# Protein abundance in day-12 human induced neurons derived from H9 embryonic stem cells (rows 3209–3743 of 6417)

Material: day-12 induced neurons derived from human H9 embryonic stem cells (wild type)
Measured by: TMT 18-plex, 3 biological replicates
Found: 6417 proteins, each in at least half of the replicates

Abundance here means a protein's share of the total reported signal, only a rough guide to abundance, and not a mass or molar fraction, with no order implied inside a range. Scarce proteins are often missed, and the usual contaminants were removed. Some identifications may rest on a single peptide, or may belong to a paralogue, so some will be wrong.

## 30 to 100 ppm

ABCB10
ABCB7
ABHD16A
ABHD6
ABL2
ACBD5
ACO1
ACP1
ADA
ADAM10
ADGRL2
ADNP2
AFF4
AFG2A
AFG2B
AGAP3
AGO2
AGO4
AHDC1
AK4
ALDH5A1
ALMS1
ANAPC10
ANKRD13A
ANKRD54
ANXA2
APBB1
APTX
ARFGAP1
ARHGAP10
ARHGAP39
ARHGEF10L
ARHGEF18
ARIH1
ARMC1
ARMC8
ARPC5L
ARVCF
ASAP2
ASF1A
ATAD1
ATG5
ATP11B
ATP1B3
ATP5IF1
ATP5MG
ATP6V0D1
ATP6V1G1
BACC1
BACH1
BAG1
BCAT2
BET1
BIRC2
BRIX1
BUD13
C11orf68
C19orf53
C1orf50
C5orf24
CABIN1
CACTIN
CACYBP
CADM2
CADM4
CALD1
CAPNS1
CASP6
CBL
CBR4
CC2D1A
CCDC51
CCDC97
CCNA2
CCNK
CCNL1
CDC37L1
CDK14
CDK16
CDK5
CELF2
CEMIP2
CEP85
CETN3
CFAP410
CFL2
CHGA
CHKA
CHLSN
CKAP2
CLUH
CNNM2
CNNM4
CNOT3
CNOT6
COA7
COASY
COG2
COQ6
CPLX1
CRBN
CROT
CRTC1
CTH
CTSC
CTSZ
CUX1
CWF19L2
CZIB
DBT
DCK
DCTN4
DCTN6
DDAH2
DDX10
DDX51
DDX56
DENND2B
DENND5B
DGCR8
DGKZ
DHODH
DHX38
DMAP1
DNAAF9
DNAJB11
DNAJC1
DNAJC11
DNMT3A
DTD1
DYNC2I1
ECHDC1
ECI2
ECSIT
EEF1E1
EHD4
EIF1B
ELP2
EMC2
EMSY
ENGASE
ERBIN
ERCC3
ERCC6
ERLEC1
EVL
EXOC8
EXOSC5
FADS1
FAM110A
FAT1
FBXL18
FBXO30
FHIP1B
FIBP
FIS1
FLVCR1
FNBP4
FTH1
FUT8
GADD45GIP1
GALK1
GALNT1
GALNT2
GATA2
GBA3
GCLM
GDAP1
GFUS
GGT7
GINS1
GIT1
GLS
GNA13
GNB1
GNL3L
GNPDA1
GNPDA2
GORASP2
GOSR1
GPBP1
GPN1
GPS1
GPSM1
GTF2F1
GTF3C4
GUF1
H0YHG0 – DnaJ homolog subfamily C member 14
H1-10
H3BQF6 – Methyltransferase domain-containing protein
HACD3
HAX1
HEATR3
HEATR5B
HEATR6
HEBP2
HMGA2
HMGCL
HMGN1
HMGXB4
HPRT1
HSCB
HSD17B7
ICE2
IDH3A
IFIT5
IFT140
IGF1R
INPPL1
INTS2
INTS4
INTS9
IVNS1ABP
JAKMIP2
JUND
KAT2A
KIAA1549
KIF11
KIF13B
KIF22
KIF2C
KIF3C
KIFAP3
KIFC1
KPNA2
KPNA3
LDAH
LGALS3BP
LGMN
LIG4
LIX1L
LONP2
LRRC8D
LRRFIP1
LSM5
LSM8
LTN1
MADD
MAK16
MAN1A2
MAPK10
MAST2
MAT2B
MAX
MBIP
MCAT
MCEE
MCRIP1
MCUR1
MED13L
MED15
MED27
MED29
MED8
MEF2D
METAP2
MFN1
MIX23
MLXIP
MON2
MPP7
MRM3
MRPL2
MRPL22
MRPL44
MRPL9
MRPS23
MRPS6
MRTFA
MSRA
MTCL1
MTMR6
MTRF1L
MTX2
MTX3
MVD
MYG1
MYL6
MYO1D
MYOF
NACA
NADK2
NAP1L1
NCAM2
NDUFA11
NDUFAF2
NDUFB7
NDUFS6
NENF
NEUROG2
NF2
NGLY1
NMNAT1
NOL4L
NPR2
NR2C1
NRAS
NSL1
NSMCE2
NSUN6
NUB1
NUBP1
NUDT12
NUDT16L1
NUDT3
NUP85
NUP98
OCIAD2
ONECUT2
OSBPL2
OSBPL5
OXSM
P4HA2
PABIR2
PAF1
PAK4
PARG
PAXBP1
PCDHB16
PCDHB2
PCLO
PCYT1A
PDAP1
PDHX
PDLIM1
PDP1
PDRG1
PDZD8
PEG10
PGGT1B
PGM3
PHC2
PHF21B
PHLDA1
PIAS4
PIK3C2B
PIP5K1C
PLGRKT
PMF1
PMS1
PMS2
PNPLA6
PNPLA8
POGLUT2
POLD3
POLR1B
POLR2C
POLR2D
POLR2E
POLR2J
POLR3A
POMGNT1
POP1
PPHLN1
PPIL1
PPOX
PPP4R2
PRCC
PREB
PRKCB
PRPF18
PRPF39
PRPF40B
PRRT2
PSMC3IP
PTDSS2
PTPRA
PTRH2
PUM2
PURA
PUS3
PWWP3A
RAB39B
RAB3D
RAD23A
RALGAPB
RAPGEF1
RASAL2
RBIS
RBM42
RBSN
RCL1
REEP1
RERE
RFC1
RFC4
RIOX1
RIPK1
RNF214
RNF25
RPA3
RPAIN
RPAP1
RPF1
RPL14
RPL22
RPL30
RPL31
RPL7L1
RPS12
RPS15A
RPS16
RPS18
RPS6KA3
RPS6KC1
RRAS
RRP15
RTCA
RTF2
RUNDC3A
RUSF1
SAAL1
SAMD4B
SAP18
SBNO1
SCAMP1
SCPEP1
SDAD1
SEC62
SELENOF
SEMA3C
SENP6
SERPINB9
SESN3
SETMAR
SF3B6
SGF29
SH3BP1
SH3BP4
SHOC2
SIRT5
SIX4
SLC26A6
SLC4A7
SLX9
SMNDC1
SNAPIN
SNIP1
SNRPB2
SNX15
SNX33
SNX7
SORBS2
SPAG7
SPATS2
SPATS2L
SPDL1
SRA1
SRSF12
SSH1
SSH2
STAT5B
STBD1
STK24
STX2
STX7
SUB1
SURF6
SYNJ2BP
TAB1
TAF10
TAMM41
TANGO6
TAOK2
TAPT1
TASOR2
TATDN1
TBC1D2B
TERF1
TES
TGOLN2
TLE4
TMED9
TMEM201
TMEM209
TMEM30A
TMEM43
TMEM97
TMTC3
TNRC6B
TOLLIP
TOMM40L
TOX4
TP53I11
TPPP
TRAPPC9
TRIM26
TRIM27
TRIOBP
TRMT2A
TRPT1
TTC17
TTC9C
TXN
UBAC2
UBE2G1
UBQLN2
UBR7
UBXN1
UFC1
UGCG
UNC13B
URI1
USP32
VAMP2
VARS2
VAV2
VPS13A
VPS39
VPS8
VWA8
WBP4
WDR41
WDR45
WDR6
WRN
XPR1
XRCC4
YBX3
YIPF3
ZCCHC17
ZDHHC17
ZFYVE1
ZMYND11
ZNF24
ZNF326
ZNF330
ZNF358
ZNF512
ZNF598
ZNF609
ZNF629
ZNF644
ZNF768
ZRANB2